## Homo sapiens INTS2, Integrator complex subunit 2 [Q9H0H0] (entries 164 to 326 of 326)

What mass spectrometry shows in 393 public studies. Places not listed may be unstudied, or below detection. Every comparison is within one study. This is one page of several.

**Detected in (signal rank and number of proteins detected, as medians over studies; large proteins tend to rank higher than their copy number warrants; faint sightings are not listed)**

  PL-21 cells	rank 3700 of 5700 (1 study)
  SKM-1 cells	rank 3700 of 6000 (1 study)
  OCI-AML5 cells	rank 3700 of 5900 (1 study)
  colorectal cancer organoids	rank 3800 of 6300 (2 studies, 3400 to 4300)
  lung endothelial cells	rank 4500 of 8500 (1 study)
  neural stem cells	rank 4400 of 8400 (2 studies, 4300 to 4600)
  liver endothelial cells	rank 4500 of 8400 (1 study)
  NCI-H292 cells	rank 3800 of 6000 (1 study)
  kidney endothelial cells	rank 4500 of 8500 (1 study)
  OE33 cells	rank 3600 of 5500 (1 study)
  Huh7 cells	rank 4300 of 7600 (5 studies, 3600 to 5000)
  DU145 cells	rank 3800 of 6000 (1 study)
  iPSC-derived cardiac cells	rank 4000 of 6800 (1 study)
  memory T cells	rank 3600 of 5500 (1 study)
  A549-hACE2 cells (Homo sapiens with Severe acute respiratory syndrome coronavirus 2)	rank 4000 of 6700 (1 study)
  Ishikawa cells	rank 4000 of 6800 (1 study)
  A549 cells	rank 4200 of 7500 (14 studies, middle half 3500 to 4800)
  Huh7 cells (Homo sapiens with MERS coronavirus)	rank 4100 of 6900 (1 study)
  ME-1 cells	rank 3700 of 5800 (1 study)
  SET-2 cells	rank 3800 of 5900 (1 study)
  A549-hACE2 cells	rank 4100 of 6700 (1 study)
  BT-474 cells	rank 3900 of 6100 (3 studies, 3800 to 4200)
  iPSC-derived microglia	rank 4000 of 6500 (1 study)
  cancer cell lines	rank 4100 of 6600 (1 study)
  SNU-C5 cells (Homo sapiens with Escherichia coli)	rank 4800 of 9100 (1 study)
  SEM cells	rank 4500 of 8100 (1 study)
  cardiac endothelial cells	rank 4600 of 8400 (1 study)
  MM6 cells	rank 3900 of 5900 (1 study)
  PLB-985 cells	rank 3900 of 5900 (1 study)
  Flp-In 293 cells	rank 4400 of 7700 (1 study)
  NB1 cells	rank 4600 of 8300 (2 studies, 4300 to 5000)
  bone marrow plasma cells	rank 3900 of 5900 (1 study)
  medulloblastoma tumor	rank 4600 of 8300 (1 study)
  blood outgrowth endothelial cells	rank 4600 of 8300 (1 study)
  astrocytes	rank 3800 of 5600 (1 study)
  lung	rank 4800 of 8800 (3 studies, 2600 to 5500)
  LS180 cells	rank 5300 of 11000 (1 study)
  pancreatic islets	rank 4200 of 6900 (1 study)
  MM.1S cells	rank 4300 of 7000 (3 studies, 3000 to 4500)
  GSC456 glioblastoma stem cells	rank 4300 of 7000 (1 study)
  SNU-C5 cells	rank 4500 of 8000 (1 study)
  cerebral organoids	rank 4500 of 7800 (1 study)
  CD34+ hematopoietic stem/progenitor cells	rank 4300 of 7000 (1 study)
  induced hepatocytes	rank 3900 of 5900 (1 study)
  RS4;11 cells	rank 3900 of 5800 (1 study)
  KG-1a cells	rank 4000 of 6000 (1 study)
  GAMG cells	rank 4200 of 6600 (1 study)
  MDA-MB-468 cells	rank 5300 of 11000 (1 study)
  astrocytes (Homo sapiens with Human immunodeficiency virus 1 with Severe acute respiratory syndrome coronavirus 2)	rank 3800 of 5600 (1 study)
  SK-MEL-28 cells	rank 5400 of 11000 (1 study)
  A549 cells (Homo sapiens with Influenza A virus)	rank 4800 of 8600 (3 studies, 3600 to 5600)
  prostate cancer cells	rank 4700 of 8400 (2 studies, 4500 to 4900)
  KG-1 cells	rank 4000 of 6000 (1 study)
  HEK293 Flp-In cells	rank 4800 of 8400 (1 study)
  testis	rank 3900 of 5700 (1 study)
  gastric cancer cell lines	rank 4500 of 7500 (1 study)
  SaOS-2 cells	rank 4300 of 7000 (1 study)
  astrocytes (Homo sapiens with Severe acute respiratory syndrome coronavirus 2)	rank 3900 of 5600 (1 study)
  pancreas	rank 4100 of 6200 (1 study)
  Mono-Mac-6 cells	rank 4000 of 6000 (1 study)
  LS1034 cells	rank 4600 of 7900 (1 study)
  HEL92.1.7 cells	rank 4000 of 5800 (1 study)
  WM239A cells	rank 4400 of 7200 (1 study)
  placenta barrier model	rank 4400 of 7000 (1 study)
  pancreatic neuroendocrine neoplasm	rank 4400 of 7000 (1 study)
  A-498 cells	rank 4500 of 7400 (1 study)
  ovarian tumor	rank 4800 of 8100 (2 studies, 4600 to 4900)
  glioma stem cells	rank 4900 of 8500 (2 studies, 4700 to 5100)
  H460 cells	rank 4300 of 6500 (1 study)
  endothelial colony forming cells	rank 4900 of 8300 (1 study)
  MAST109 cells	rank 5000 of 8700 (1 study)
  mobilized peripheral blood CD34+ cells	rank 4900 of 8300 (1 study)
  SW1990 cells	rank 4500 of 7000 (1 study)
  HT-29 cells	rank 5200 of 9100 (3 studies, 4400 to 5300)
  DLD-1 cells	rank 5100 of 8900 (3 studies, 4500 to 5400)
  THP-1 macrophages (Homo sapiens with Vaccinia virus)	rank 4600 of 7200 (1 study)
  leukemic stem/progenitor cells	rank 4800 of 7800 (1 study)
  Ewing sarcoma cells	rank 4700 of 7300 (1 study)
  foreskin fibroblasts	rank 4700 of 7200 (1 study)
  pericytes	rank 4500 of 6500 (1 study)
  KM12SM cells	rank 4500 of 6700 (1 study)
  fibroblasts	rank 4800 of 7500 (2 studies, 4800 to 4900)
  articular chondrocytes	rank 4700 of 7200 (1 study)
  fibroblasts (Homo sapiens with Murine respirovirus)	rank 4800 of 7300 (1 study)
  liver sinusoidal endothelial cells	rank 4600 of 6800 (1 study)
  pericytes (Homo sapiens with Severe acute respiratory syndrome coronavirus 2)	rank 4500 of 6500 (1 study)
  fibroblasts (Homo sapiens with Human betaherpesvirus 5)	rank 4700 of 6900 (1 study)
  MCF10A cells	rank 4800 of 7300 (4 studies, 3800 to 5100)
  1BR3-hTERT cells	rank 4900 of 7400 (1 study)
  iPSC-derived midbrain progenitor cells	rank 4600 of 6700 (1 study)
  OECM-1 cells	rank 4600 of 6700 (1 study)
  NCI-H2030 cells	rank 5100 of 7900 (1 study)
  KM12C cells	rank 4700 of 6800 (1 study)
  HaCaT cells	rank 5500 of 9000 (2 studies, 5200 to 5700)
  DAOY cells	rank 4800 of 7000 (1 study)
  KCNR cells	rank 5400 of 8700 (1 study)
  HMC3 cells	rank 5300 of 8100 (2 studies, 5100 to 5500)
  cholangiocytes	rank 5100 of 7500 (1 study)
  EBC-1 cells	rank 4900 of 7100 (1 study)
  pancreatic tumor	rank 5400 of 8200 (2 studies, 4700 to 6000)
  HFFF-TERT fibroblasts (Homo sapiens with Human betaherpesvirus 5)	rank 5200 of 7800 (1 study)
  Calu-3 cells	rank 5100 of 7400 (1 study)
  T-ALL cells	rank 5100 of 7500 (1 study)
  Caco-2 cells (Homo sapiens with Severe acute respiratory syndrome coronavirus 2)	rank 5100 of 7400 (1 study)
  Mast97 cells	rank 5600 of 8700 (1 study)
  LPS141 cells	rank 5500 of 8200 (1 study)
  SK-MEL-147 cells	rank 5400 of 8000 (1 study)
  SK-MEL-2 cells	rank 5500 of 8000 (1 study)
  T-REx-293 cells	rank 5800 of 8900 (1 study)
  colorectal tumor	rank 6600 of 10000 (1 study)

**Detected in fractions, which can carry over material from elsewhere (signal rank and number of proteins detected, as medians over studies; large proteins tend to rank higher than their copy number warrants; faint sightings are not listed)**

  RPE1 cells, chromatin	rank 660 of 4600 (1 study)
  HEK293F cells, nucleus	rank 1100 of 5100 (1 study)
  HCT116 cells, nucleus	rank 1200 of 4700 (1 study)

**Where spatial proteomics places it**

  nucleus	U2OS cells, NCI-H1568 cells, NCI-H1975 cells, NCI-H727 cells, Flp-In 293 cells, iNeurons
  high-density nucleosol, including ribosome	HCC827 cells, MCF7 cells, U251 cells

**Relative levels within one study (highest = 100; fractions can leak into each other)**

  HL-60 cells 100, ML-2 cells 80, SIG-M5 cells 68, OCI-AML3 cells 68, down to EOL-1 cells 35
  KYSE-270 cells 100, COR-L24 cells 64, SU.86.86 cells 63, TT cells 36
  stromal vascular fraction 100, white adipose tissue 78, adipocytes 27
  HCT116 cells 100, HEK293T cells 83, U2OS cells 58, RPE1 cells 48
  NLF cells 100, NBL-S cells 56, SH-SY5Y cells 26
  fractions of neural stem cells: nucleus 100, whole 55, cytosol 42

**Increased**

  SBDS siRNA vs AllStars control siRNA, 2 days — human foreskin fibroblast line hFF — 1.4× (n=3)
  heat shock vs control — crude chromatin fraction of human HEK293 cells — 2× (n=3)
  heat shock followed by recovery vs control — crude chromatin fraction of human HEK293 cells — 1.9× (n=3)
  iPSC 201B7 vs parental dermal fibroblasts — human induced pluripotent stem cells 201B7 vs human dermal fibroblasts HDF1388 in culture — 1.7× (n=3)
  day 60 vs day 5 of maturation, wild type — human iPSC-derived cardiomyocytes — 4× (n=3)
  day 3 vs day 0 of doxycycline-induced NGN3 differentiation — human NGN3-inducible iPSC-derived neurons (NGN3m line) differentiated in culture — 1.6× (n=3)
  LIN28A overexpression vs empty vector — human K562 cells stably transduced with a lentiviral vector — 1.4× (n=3)
  differentiated vs undifferentiated, wild type — human SH-SY5Y neuroblastoma cells — 1.5× (n=3)
  H2O2 (5 min) vs untreated — chromatin fraction of human U2OS cells — 1.7× (n=4)
  H2O2 (20 min) vs untreated — chromatin fraction of human U2OS cells — 1.8× (n=4)
  H2O2 (60 min) vs untreated — chromatin fraction of human U2OS cells — 1.6× (n=4)
  100 mM ethanol for 48 h vs untreated — human VL-17A cells (HepG2 derivative overexpressing alcohol dehydrogenase and CYP2E1) — 1.8× (n=5)
  TA shRNA knockdown vs wild type (10 days) — human WaGa Merkel cell carcinoma cells — 1.6× (n=3)

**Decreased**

  24 h after induction vs uninduced, both DMSO vehicle — chromatin fraction of human BLaER1 cells — 3.1× (n=3)
  differentiated cells vs stem cells — differentiated epithelial cells of human colon organoids grown in vitro vs stem cells of human colon organoids grown in vitro — 1.7× (n=3)
  cortical organoids (IDMA medium) vs undifferentiated iPSCs — 10-week cortical organoids differentiated from human induced pluripotent stem cells vs human induced pluripotent stem cells (UCLiOO017-A-1 line) — quantified only in iPSC (n=3)
  NDUFB10 knockout vs wild type — human HEK293T cells — 1.7× (n=3)
  day 11 vs day 7 of culture — human hematopoietic stem cells cultured ex vivo — quantified only in Day 7 (n=4)
  DMAG-17 (3 days) vs untreated — proliferative early-passage human IMR90 lung fibroblasts — 1.7× (n=3)
  day 10 vs day 0 of neuronal differentiation — H9 human embryonic stem cells differentiating into induced neurons by NGN2 induction — 1.3× (n=2)
  day 60 vs day 5 of maturation, cTnC D65A mutant — human iPSC-derived cardiomyocytes — 25× (n=3)
  day 21 of differentiation vs day 0 iPSCs — human Ff-I01 iPSCs differentiated into hepatocyte-like cells in 2D culture — 1.8× (n=3)
  long-term estrogen-deprived (LTED) vs parental, both serum-starved and unstimulated — human MCF7 breast cancer cells — 1.6× (n=3)
  tamoxifen-resistant (TAMR) vs parental, both serum-starved and unstimulated — human MCF7 breast cancer cells — 1.7× (n=3)
  day 8 vs day 0 of neuronal induction, 2D culture — human ReNcell neural stem cells differentiated into neurons — 1.5× (n=2)
  day 18 vs day 0 of neuronal induction, 2D culture — human ReNcell neural stem cells differentiated into neurons — 1.7× (n=2)
  day 3 vs day 0 of neuronal induction, 3D culture — human ReNcell neural stem cells differentiated into neurons — 1.3× (n=2)
  enlarged cells vs contact-inhibited cells, both in palbociclib for 6 days — human RPE1 cells arrested in G1 with palbociclib — 1.5× (n=3)
  MPP8 knockout vs non-targeting control — human SK-N-BE2 neuroblastoma cells expressing Cas9 — 1.5× (n=3)
  ERAP1 inhibitor compound 3 (10 µM, 6 days) vs DMSO control — human THP-1 leukemia cells — 1.7× (n=3)
  aging vs control — human WI-38 fibroblast cells — 1.9×

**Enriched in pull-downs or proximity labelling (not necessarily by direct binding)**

  anti-CCT3 IP vs mock IgG IP, nuclear fraction — pull-downs from the nuclear fraction of DSP-crosslinked human HEK293-F cells — quantified only in nucleus CCT3 (n=4)
  H1.2 pull-down vs empty beads — Strep-Tactin pull-downs from human HEK293T cell lysate — 27× (n=3)
  EVI1 IP vs IgG IP, in 4x PLDLS cells — anti-EVI1 immunoprecipitates from nuclear lysates of human MUTZ3 cells vs IgG control immunoprecipitates from nuclear lysates of human MUTZ3 cells — quantified only in EVI1 IP PLDLS (n=3)
  HA-RPB3 pull-down vs untagged control pull-down — anti-HA pull-downs of the chromatin fraction from human U2OS SPT6-AID cells — quantified only in HA-RPB3 control (n=3)

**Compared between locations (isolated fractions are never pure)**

  primary adipocytes vs stromal vascular fraction — Homo sapiens — 3.3× lower (n=7)
  nucleus vs cytosol, resting cells — Homo sapiens CD4+ T cells — 6.4× higher (n=3)
  nuclear vs cytoplasmic fraction, mock-infected — Homo sapiens foreskin fibroblasts — quantified only in Nucleus mock (n=3)
  nuclear fraction vs cytoplasmic fraction — Homo sapiens HEK293F cells — 8.6× higher (n=4)
  HUVECs vs iPSCs — Homo sapiens — 3× lower (n=3)
  nucleus vs whole cell input — human neural stem cells — 1.8× higher (n=4)
  nucleus vs cytosol — human neural stem cells — 2.4× higher (n=4)